## Proteins in decellularized extracellular matrix from normal human parietal cortex (rows 1–295 of 591)

Normal human parietal cortex was decellularized in two detergent steps, Triton X-100 and then deoxycholate, to enrich insoluble extracellular matrix for label-free proteomics. It is one of several normal brain regions used as a reference for tumour matrix. Decellularization is rarely complete, so some cytoskeletal and membrane remnants of neurons and glia remain.

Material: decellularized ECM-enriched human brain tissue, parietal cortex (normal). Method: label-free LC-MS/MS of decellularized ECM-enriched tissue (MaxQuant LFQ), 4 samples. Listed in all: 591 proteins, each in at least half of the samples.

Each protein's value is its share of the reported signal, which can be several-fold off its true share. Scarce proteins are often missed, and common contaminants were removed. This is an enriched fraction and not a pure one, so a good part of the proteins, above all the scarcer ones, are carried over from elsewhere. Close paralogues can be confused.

gene	accession	share (ppm)	found in	known location
TUBA1B	P68363	190000	4/4	cytoplasm and cytoskeleton
PLP1	P60201	180000	4/4	cell membrane and myelin membrane
TUBB4B	P68371	58000	4/4	cytoplasm and cytoskeleton
ACTG1	P63261	32000	4/4	cytoplasm and cytoskeleton
CKB	P12277	25000	4/4	cytoplasm and cytosol
CAMK2A	Q9UQM7	19000	4/4	synapse and postsynaptic density
NEFM	P07197	15000	4/4	cytoplasm and cytoskeleton
NEFL	P07196	15000	4/4	cell projection and axon
STXBP1	P61764	13000	4/4	cytoplasm and cytosol
TUBB2A	Q13885	13000	4/4	cytoplasm and cytoskeleton
TUBB4A	P04350	12000	4/4	cytoplasm and cytoskeleton
CLTC	Q00610	12000	4/4	cytoplasmic vesicle membrane and membrane
MBP	P02686	12000	4/4	myelin membrane and nucleus
CNP	P09543	11000	4/4	membrane and melanosome
ATP1A1	P05023	11000	4/4	cell membrane and basolateral cell membrane
TUBA4A	P68366	10000	4/4	cytoplasm and cytoskeleton
DNM1	Q05193	9700	4/4	cell membrane and membrane
YWHAZ	P63104	9700	4/4	cytoplasm and melanosome
INA	Q16352	9400	4/4	
ATP5F1A	P25705	8500	4/4	mitochondrion and cell membrane
NSF	P46459	8100	4/4	cytoplasm
SPTBN1	Q01082	6800	4/4	cytoplasm and cytoskeleton
MOG	Q16653	6600	4/4	cell membrane
HSP90AB1	P08238	6600	4/4	cytoplasm and melanosome
TUBB	P07437	6500	4/4	cytoplasm and cytoskeleton
YWHAG	P61981	6400	4/4	cytoplasm and cytosol
DPYSL2	Q16555	6100	4/4	cytoplasm and cytosol
GFAP	P14136	5500	4/4	cytoplasm
PLEC	Q15149	5300	4/4	cytoplasm and cytoskeleton
COL4A2	P08572	5100	4/4	secreted and extracellular space
TUBA1A/TUBA3E	Q71U36	4900	4/4	cytoplasm and cytoskeleton
HSPG2	P98160	4800	4/4	secreted and extracellular space
HSPA12A	O43301	4800	4/4	cytoplasm and nucleus
DYNC1H1	Q14204	4600	4/4	cytoplasm and cytoskeleton
SYN1	P17600	4400	4/4	synapse and Golgi
TUBB3	Q13509	4200	4/4	cytoplasm and cytoskeleton
LAMB2	P55268	4200	4/4	secreted and extracellular space
HBB	P68871	3700	4/4	
GNB2	P62879	3500	4/4	cytoplasm and perinuclear region
FGB	P02675	3400	4/4	secreted
LAMC1	P11047	3300	4/4	secreted and extracellular space
SPTAN1	Q13813	3200	4/4	cytoplasm and cytoskeleton
GNAO1	P09471	3200	4/4	cell membrane and membrane
MAP1B	P46821	3100	4/4	cytoplasm and cytoskeleton
HSPA8	P11142	3100	4/4	cytoplasm and melanosome
EPB41L3	Q9Y2J2	3000	4/4	cytoplasm and cytoskeleton
COL6A3	P12111	3000	4/4	secreted and extracellular space
EEF1A1P5/EEF1A1	Q5VTE0	2900	4/4	cytoplasm
YWHAQ	P27348	2800	4/4	cytoplasm
YWHAB	P31946	2700	4/4	cytoplasm and melanosome
VIM	P08670	2700	4/4	cytoplasm and cytoskeleton
CLDN11	O75508	2700	4/4	cell junction and tight junction
ATP5F1B	P06576	2700	4/4	mitochondrion
NEFH	P12036	2600	4/4	cytoplasm and cytoskeleton
HSP90AA1	P07900	2500	4/4	nucleus and cytoplasm
COL6A1	P12109	2500	4/4	secreted and extracellular space
UCHL1	P09936	2500	4/4	cytoplasm and endoplasmic reticulum
FGG	P02679	2500	4/4	secreted
LAMA5	O15230	2400	4/4	secreted and extracellular space
ATP1A3	P13637	2400	4/4	cell membrane
PGAM1	P18669	2400	4/4	
HK1	P19367	2300	4/4	mitochondrion and cytoplasm
COL1A2	P08123	2300	4/4	secreted and extracellular space
H4C1	P62805	2200	4/4	nucleus and chromosome
YWHAE	P62258	2200	4/4	nucleus and cytoplasm
GDI1	P31150	2100	4/4	cytoplasm and Golgi
SLC1A2	P43004	2000	4/4	cell membrane
HNRNPA2B1	P22626	1900	4/4	nucleus and nucleoplasm
ATP1B1	P05026	1900	4/4	cell membrane and apical cell membrane
PFKP	Q01813	1900	4/4	cytoplasm
TINAGL1	Q9GZM7	1800	4/4	secreted
YWHAH	Q04917	1800	4/4	
H1-2	P16403	1800	4/4	nucleus and chromosome
SLC25A4	P12235	1800	4/4	mitochondrion and membrane
ATP2A2	P16615	1700	4/4	endoplasmic reticulum and sarcoplasmic reticulum membrane
LDHB	P07195	1700	4/4	cytoplasm and mitochondrion
COL4A1	P02462	1600	4/4	secreted and extracellular space
GNAI2	P04899	1600	4/4	cytoplasm and cytoskeleton
MAP2	P11137	1600	4/4	cytoplasm and cytoskeleton
ACTN1	P12814	1500	4/4	cytoplasm and cytoskeleton
GPI	P06744	1500	4/4	cytoplasm and secreted
ATP1A2	P50993	1500	4/4	membrane and cell membrane
COL6A2	P12110	1400	4/4	secreted and extracellular space
ATP2B1	P20020	1400	4/4	cell membrane and basolateral cell membrane
H2BC13/H2BC14/H2BC15/…	Q99880	1400	3/4	nucleus and chromosome
CFL1	P23528	1400	4/4	nucleus and cytoplasm
ANK2	Q01484	1400	4/4	cytoplasm and cytoskeleton
CAMK2B	Q13554	1300	4/4	cytoplasm and cytoskeleton
VDAC2	P45880	1200	4/4	mitochondrion and membrane
PFKM	P08237	1200	3/4	cytoplasm
PKM	P14618	1200	4/4	cytoplasm and nucleus
CANX	P27824	1200	4/4	endoplasmic reticulum and mitochondrion
LAMA2	P24043	1100	4/4	secreted and extracellular space
SLC25A12	O75746	1100	4/4	mitochondrion
FN1	P02751	1100	4/4	secreted and extracellular space
CRYAB	P02511	1100	4/4	cytoplasm and nucleus
LDHA	P00338	1100	4/4	cytoplasm
FGA	P02671	1100	4/4	secreted
AP2A1	O95782	1100	4/4	cell membrane and membrane
TUFM	P49411	1100	4/4	mitochondrion
SEPTIN7	Q16181	1000	4/4	cytoplasm and chromosome
SLC25A3	Q00325	1000	4/4	mitochondrion
TPPP	O94811	1000	4/4	Golgi and cytoplasm
GAPDH	P04406	1000	4/4	cytoplasm and cytosol
PYGB	P11216	990	4/4	
IDH2	P48735	990	4/4	mitochondrion
HNRNPK	P61978	950	4/4	cytoplasm and nucleus
TGM2	P21980	940	4/4	cytoplasm and cytosol
UQCRC2	P22695	930	4/4	mitochondrion
CAMKV	Q8NCB2	910	4/4	cell membrane and cytoplasmic vesicle membrane
GNB1	P62873	910	4/4	
VDAC1	P21796	890	4/4	mitochondrion and cell membrane
SLC4A1	P02730	890	4/4	cell membrane and basolateral cell membrane
SUCLA2	Q9P2R7	880	4/4	mitochondrion
EPB41L1	Q9H4G0	860	4/4	cytoplasm and cytoskeleton
GPM6A	P51674	860	4/4	cell membrane and cell projection
SH3GL2	Q99962	850	4/4	cytoplasm and membrane
PURA	Q00577	840	4/4	nucleus
ACO2	Q99798	840	4/4	mitochondrion
CRMP1	Q14194	830	4/4	cytoplasm and cytoskeleton
SLC1A3	P43003	800	4/4	cell membrane
HAPLN2	Q9GZV7	790	3/4	secreted and extracellular space
AP2B1	P63010	770	4/4	cell membrane and membrane
HSPA1B/HSPA1A	P0DMV9	760	4/4	cytoplasm and cytoskeleton
DSTN	P60981	750	3/4	
PSAP	P07602	750	4/4	lysosome and secreted
PDXK	O00764	740	4/4	cytoplasm and cytosol
PFKL	P17858	730	4/4	cytoplasm
CAMK2G	Q13555	720	4/4	sarcoplasmic reticulum membrane
VPS35	Q96QK1	710	4/4	cytoplasm and membrane
SLC25A11	Q02978	710	4/4	mitochondrion
PPP2R1A	P30153	700	4/4	cytoplasm and nucleus
CBR1	P16152	700	4/4	cytoplasm
OTUB1	Q96FW1	700	4/4	cytoplasm
TNR	Q92752	690	4/4	secreted and extracellular space
UBA1	P22314	670	4/4	cytoplasm and mitochondrion
USP5	P45974	660	4/4	cytoplasm and stress granule
VDAC3	Q9Y277	650	4/4	mitochondrion and membrane
CLU	P10909	640	4/4	secreted and cytoplasm
NNT	Q13423	620	4/4	mitochondrion
MYO5A	Q9Y4I1	620	4/4	
FTH1	P02794	610	4/4	cytoplasm and lysosome
COL1A1	P02452	610	4/4	secreted and extracellular space
ATP6V0A1	Q93050	600	4/4	cytoplasmic vesicle and clathrin-coated vesicle membrane
SYN2	Q92777	600	4/4	synapse
ATP6V1H	Q9UI12	590	4/4	cytoplasmic vesicle and clathrin-coated vesicle membrane
STX1B	P61266	580	3/4	membrane and nucleus
EEF2	P13639	570	4/4	cytoplasm and nucleus
PPIA	P62937	570	4/4	cytoplasm and secreted
OGDH	Q02218	570	3/4	mitochondrion and nucleus
ACTA1/ACTC1/ACTA2/…	P68133	570	3/4	cytoplasm and cytoskeleton
NDUFA4	O00483	560	4/4	mitochondrion
HNRNPU	Q00839	540	3/4	nucleus and chromosome
GLUD1/GLUD2	P00367	540	4/4	mitochondrion and endoplasmic reticulum
FBN1	P35555	540	4/4	secreted and extracellular space
TKT	P29401	530	4/4	
FLNA	P21333	520	4/4	cytoplasm and cell cortex
ALDH6A1	Q02252	520	4/4	mitochondrion
NAPB	Q9H115	520	4/4	membrane
NDUFS1	P28331	520	3/4	mitochondrion
SNAP25	P60880	520	4/4	cytoplasm and perinuclear region
TUBB6	Q9BUF5	520	3/4	cytoplasm and cytoskeleton
MYH9	P35579	510	4/4	cytoplasm and cytoskeleton
NDUFA10	O95299	510	4/4	mitochondrion
HBA1	P69905	510	4/4	
CAV1	Q03135	500	4/4	Golgi and cell membrane
HNRNPA3	P51991	500	4/4	nucleus
CKMT1A	P12532	500	4/4	mitochondrion
FSCN1	Q16658	500	4/4	cytoplasm and cytosol
FASN	P49327	490	4/4	cytoplasm and melanosome
WDR1	O75083	480	4/4	cytoplasm and cytoskeleton
ATP2B2	Q01814	480	3/4	cell membrane and synapse
PDHB	P11177	470	3/4	mitochondrion
SLC25A6	P12236	460	4/4	mitochondrion and membrane
EHD3/EHD1	Q9NZN3	460	4/4	recycling endosome membrane and cell membrane
MYADM	Q96S97	450	4/4	membrane
DNM3	Q9UQ16	450	4/4	cytoplasm and cytoskeleton
PRDX5	P30044	440	4/4	mitochondrion and cytoplasm
BSN	Q9UPA5	440	4/4	cytoplasm and presynaptic active zone
SCRN1	Q12765	440	3/4	cytoplasm
RAB3A	P20336	430	4/4	cytoplasm and cytosol
PPP3CA	Q08209	420	3/4	cytoplasm and cell membrane
HSPB1	P04792	420	4/4	cytoplasm and nucleus
GLS	O94925	410	4/4	mitochondrion and cytoplasm
MROH7	Q68CQ1	410	2/4	membrane
AP2M1	Q96CW1	410	4/4	cell membrane and membrane
RPS8	P62241	410	4/4	cytoplasm and membrane
PRKCG	P05129	400	4/4	cytoplasm and perinuclear region
PRKCB	P05771	400	4/4	cytoplasm and nucleus
SV2A	Q7L0J3	400	3/4	presynapse and cytoplasmic vesicle
MAP1A	P78559	400	4/4	cytoplasm and cytoskeleton
PTGES3	Q15185	400	4/4	cytoplasm
NCAM1	P13591	400	4/4	cell membrane and secreted
CD81	P60033	380	4/4	cell membrane and basolateral cell membrane
ENO1	P06733	370	4/4	cytoplasm and cell membrane
CD9	P21926	370	4/4	cell membrane and membrane
UBA52/RPS27A/UBB/…	P62987	370	2/4	cytoplasm and nucleus
RAB10	P61026	360	4/4	cytoplasmic vesicle membrane and Golgi
PLEKHB1	Q9UF11	360	4/4	membrane and cytoplasm
UQCRC1	P31930	360	3/4	mitochondrion
HNRNPA1/HNRNPA1L2	P09651	350	4/4	nucleus and cytoplasm
ATP6V1A	P38606	350	4/4	cytoplasm and cytosol
H2AC14/H2AC12/H2AJ/…	Q99878	350	4/4	nucleus and chromosome
HADHA	P40939	340	3/4	mitochondrion
PCBP2/PCBP3	Q15366	340	4/4	nucleus and cytoplasm
RTN4	Q9NQC3	330	4/4	endoplasmic reticulum and cell membrane
PCBP1	Q15365	330	4/4	nucleus and cytoplasm
PDHA1	P08559	330	3/4	mitochondrion
ABAT	P80404	330	4/4	mitochondrion
CAMK2D	Q13557	330	4/4	cell membrane and sarcolemma
EIF4A2	Q14240	330	3/4	
SYT1	P21579	320	4/4	cytoplasmic vesicle and secretory vesicle membrane
IDH3G	P51553	320	4/4	mitochondrion
RAN	P62826	320	4/4	nucleus and cytoplasm
IDH3A	P50213	320	3/4	mitochondrion
MYH10	P35580	320	3/4	cell projection and lamellipodium
DLG4	P78352	320	4/4	cell membrane and postsynaptic density
RTN1	Q16799	320	3/4	endoplasmic reticulum and Golgi
HNRNPH1	P31943	320	3/4	nucleus and nucleoplasm
HACD3	Q9P035	320	3/4	endoplasmic reticulum
AGRN	O00468	320	4/4	secreted and extracellular space
DDX17	Q92841	310	4/4	nucleus and nucleolus
XRCC6	P12956	310	3/4	nucleus and chromosome
ATL1	Q8WXF7	310	4/4	endoplasmic reticulum and Golgi
ACTN4	O43707	310	3/4	nucleus and cytoplasm
MAPRE3	Q9UPY8	290	4/4	cytoplasm and cytoskeleton
FBXO2	Q9UK22	290	4/4	cytoplasm and microsome membrane
CRYM	Q14894	290	3/4	cytoplasm
CNDP2	Q96KP4	290	4/4	cytoplasm
MGST3	O14880	290	3/4	mitochondrion
RPL27A	P46776	280	4/4	cytoplasm
NCDN	Q9UBB6	280	4/4	cytoplasm and cytosol
ARF1/ARF3	P84077	270	4/4	Golgi and synapse
SLC25A5	P05141	270	4/4	mitochondrion and membrane
MAPRE2	Q15555	270	4/4	cytoplasm and cytoskeleton
PSD3	Q9NYI0	260	3/4	cell membrane and cell projection
RPL18	Q07020	260	4/4	cytoplasm and cytosol
CAVIN1	Q6NZI2	260	4/4	membrane and caveola
NAMPT	P43490	260	3/4	nucleus and cytoplasm
ADD1	P35611	250	3/4	cytoplasm and cytoskeleton
PRKCA	P17252	250	4/4	cytoplasm and cell membrane
CADPS	Q9ULU8	250	4/4	synapse and cytoplasmic vesicle
SLC12A5	Q9H2X9	250	3/4	cell membrane and cell projection
DCLK2	Q8N568	240	4/4	cytoplasm and cytoskeleton
DNM1L	O00429	240	4/4	cytoplasm and cytosol
PHYHIP	Q92561	240	4/4	
PAFAH1B1	P43034	240	4/4	cytoplasm and cytoskeleton
FARSB	Q9NSD9	240	3/4	cytoplasm
NID2	Q14112	240	4/4	secreted and extracellular space
HNRNPM	P52272	240	4/4	nucleus and nucleolus
TCP1	P17987	240	3/4	cytoplasm and cytosol
RPS16	P62249	240	3/4	cytoplasm and nucleus
CAND1	Q86VP6	240	3/4	cytoplasm and nucleus
NID1	P14543	240	4/4	secreted and extracellular space
ATP5MF	P56134	240	4/4	mitochondrion
FTL	P02792	230	4/4	cytoplasmic vesicle and autophagosome
HNRNPA0	Q13151	230	3/4	nucleus
TLN1	Q9Y490	230	4/4	cell projection and ruffle membrane
AP2A2	O94973	230	4/4	cell membrane and membrane
SPTBN2	O15020	230	3/4	cytoplasm and cytoskeleton
EPB41L2	O43491	220	3/4	cytoplasm and cytoskeleton
HNRNPD	Q14103	220	4/4	nucleus and cytoplasm
HSPD1	P10809	220	3/4	mitochondrion
DNM2	P50570	220	3/4	cytoplasm and cytoskeleton
RPL4	P36578	220	4/4	cytoplasm
RUFY3	Q7L099	220	4/4	cytoplasm and endomembrane system
ATP6V0D1	P61421	220	3/4	membrane and lysosome
AKR1C1/AKR1C2	Q04828	220	3/4	cytoplasm and cytosol
ARHGAP1	Q07960	220	3/4	cytoplasm
SEPTIN5	Q99719	220	3/4	cytoplasm and cytoskeleton
GNA11	P29992	220	3/4	cell membrane and cytoplasm
EEF1A2	Q05639	210	4/4	endoplasmic reticulum
DMXL2	Q8TDJ6	210	3/4	cytoplasmic vesicle and secretory vesicle
DCLK1	O15075	210	4/4	
PHF24	Q9UPV7	210	4/4	
GNAZ	P19086	210	4/4	membrane
DARS1	P14868	210	3/4	cytoplasm and cytosol
SRSF1	Q07955	200	3/4	cytoplasm and nucleus
HSPA12B	Q96MM6	200	4/4	
SEPTIN2	Q15019	200	4/4	cytoplasm and cytoskeleton
VCAN	P13611	200	2/4	secreted and extracellular space
DLAT	P10515	200	3/4	mitochondrion
HSPH1	Q92598	200	3/4	cytoplasm
AK5	Q9Y6K8	190	4/4	cytoplasm
KIF21A	Q7Z4S6	190	3/4	cytoplasm and cytoskeleton
STX1A	Q16623	190	4/4	cytoplasmic vesicle and secretory vesicle
MATR3	P43243	190	3/4	nucleus
CCT4	P50991	190	3/4	cytoplasm and melanosome
PRRT2	Q7Z6L0	190	3/4	cell membrane and presynaptic cell membrane
GSTM3	P21266	190	4/4	cytoplasm
AMPH	P49418	190	4/4	cytoplasmic vesicle and secretory vesicle
RNH1	P13489	190	3/4	cytoplasm and nucleus
PRDX1	Q06830	190	4/4	cytoplasm and melanosome
PRKAR2B	P31323	180	3/4	cytoplasm and cell membrane
EHD2	Q9NZN4	180	4/4	cell membrane and membrane

Tubulin and myelin proteolipid protein dominate. Neuronal and synaptic proteins are prominent, including CaMKIIα, syntaxin-binding protein 1, dynamin-1, synapsin-1 and neurofilaments, while collagen IV and laminins rank lower. This suggests the matrix fraction still carries a good deal of cellular material.